# TMEM256-PLSCR3 TMEM256-PLSCR3 readthrough (NMD candidate) in Homo sapiens

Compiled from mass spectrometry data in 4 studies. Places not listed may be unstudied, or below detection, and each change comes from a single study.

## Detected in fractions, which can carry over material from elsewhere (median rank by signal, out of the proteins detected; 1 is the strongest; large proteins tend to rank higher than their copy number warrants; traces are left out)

- HEK293T cells, mitochondria; rank 78 of 2900 (1 study)

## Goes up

- day 60 vs day 5 of maturation, wild type — human iPSC-derived cardiomyocytes — 2.1× (n=3)
- day 60 vs day 5 of maturation, cTnC D65A mutant — human iPSC-derived cardiomyocytes — 3.8× (n=3)
- day 11 of differentiation vs day 0 iPSCs — human Ff-I01 iPSCs differentiated into hepatocyte-like cells in 2D culture — 1.7× (n=3)
- day 13 of differentiation vs day 0 iPSCs — human Ff-I01 iPSCs differentiated into hepatocyte-like cells in 2D culture — 1.9× (n=3)

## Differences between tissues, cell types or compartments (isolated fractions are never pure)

- membrane/organelle fraction vs cytosol, resting cells — Homo sapiens CD4+ T cells — 3.1× higher (n=3)